**Plasmodium falciparum Uncharacterized protein (PF3D7_1105300)**

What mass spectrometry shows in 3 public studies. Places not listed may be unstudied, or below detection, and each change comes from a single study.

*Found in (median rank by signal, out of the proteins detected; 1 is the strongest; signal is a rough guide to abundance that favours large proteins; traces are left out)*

- gametocytes | rank 970 of 4300 (1 study)
- cultured cells | rank 1400 of 3800 (2 studies, 1300 to 1400)
- asexual blood stage (Plasmodium falciparum with Homo sapiens) | rank 2400 of 5900 (1 study)